Proteome changes after inducible p38α deletion in mouse mammary tumour cells

p38α (Mapk14) is a stress-activated MAP kinase that phosphorylates many cytoplasmic and nuclear substrates and influences proliferation, differentiation and survival. In these SILAC-labelled mouse mammary tumour cells, a conditional Mapk14 allele was deleted by treating with 4-hydroxytamoxifen for 48 h. Cells were then split and harvested two days later, and compared with cells given the ethanol vehicle.

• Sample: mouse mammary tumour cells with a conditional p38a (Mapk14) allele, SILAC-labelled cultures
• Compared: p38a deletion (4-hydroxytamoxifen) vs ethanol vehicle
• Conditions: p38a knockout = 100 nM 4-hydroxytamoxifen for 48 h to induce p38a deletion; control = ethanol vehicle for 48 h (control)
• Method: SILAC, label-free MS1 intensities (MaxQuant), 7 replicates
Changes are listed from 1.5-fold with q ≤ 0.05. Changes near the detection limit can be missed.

Of 2180 proteins compared, 27 were higher and 10 lower in “p38a knockout” than in “control”.

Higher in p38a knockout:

| gene | protein | fold |
| --- | --- | --- |
| Hirip3 | HIRA-interacting protein 3 | 4.1× |
| Otud7b | OTU domain-containing protein 7B | 2.8× |
| Tmsb4x | Thymosin beta-4 | 2.3× |
| Vim | Vimentin | 2.3× |
| Sorbs2 | Sorbin and SH3 domain-containing protein 2 | 2.3× |
| Cavin2 | Caveolae-associated protein 2 | 2.1× |
| Upp1 | Uridine phosphorylase 1 | 2× |
| Krt19 | Keratin, type I cytoskeletal 19 | 2× |
| Tnc | Tenascin | 2× |
| Vwa5a | von Willebrand factor A domain-containing protein 5A | 1.8× |
| Glb1 | Beta-galactosidase | 1.8× |
| Cdh1 | Cadherin-1 | 1.8× |
| Fbln2 | Fibulin-2 | 1.8× |
| Ckb | Creatine kinase B-type | 1.7× |
| Ptgr1 | Prostaglandin reductase 1 | 1.7× |
| Pgm2 | Phosphopentomutase | 1.7× |
| Homer3 | Homer protein homolog 3 | 1.6× |
| Cgnl1 | Cingulin-like protein 1 | 1.6× |
| Psap | Prosaposin | 1.6× |
| Ass1 | Argininosuccinate synthase | 1.6× |
| Rnf214 | RING finger protein 214 | 1.6× |
| Ldhb | L-lactate dehydrogenase B chain | 1.5× |
| Cda | Cytidine deaminase | 1.5× |
| Dbn1 | Drebrin | 1.5× |
| Mfge8 | Lactadherin | 1.5× |
| Cdc42bpg | Serine/threonine-protein kinase MRCK gamma | 1.5× |
| Lsm14b | Protein LSM14 homolog B | 1.5× |

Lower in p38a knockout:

| symbol | name | fold |
| --- | --- | --- |
| Erc1 | ELKS/Rab6-interacting/CAST family member 1 | 5× |
| H1-5 | Histone H1.5 | 1.8× |
| Macf1 | Microtubule-actin cross-linking factor 1, isoforms 1/2/3/4 | 1.8× |
| H3c2 | Histone H3.2 | 1.7× |
| Dnajb11 | DnaJ homolog subfamily B member 11 | 1.7× |
| Hspbp1 | Hsp70-binding protein 1 | 1.6× |
| Rnf40 | E3 ubiquitin-protein ligase BRE1B | 1.6× |
| Metap2 | Methionine aminopeptidase 2 | 1.6× |
| Rbm28 | RNA-binding protein 28 | 1.6× |
| H1-4 | Histone H1.4 | 1.5× |

After deletion, ArgBP2 (Sorbs2), an adaptor linked to cell adhesion, rose together with E-cadherin (Cdh1), keratin 19 and cingulin-like 1, while vimentin and tenascin also increased. Linker histones H1.4 and H1.5 and histone H3.2 were lower. The comparison has no tamoxifen-treated control without the floxed allele, so effects of 4-hydroxytamoxifen itself cannot be excluded, and p38α protein was too sparsely measured to confirm its loss here.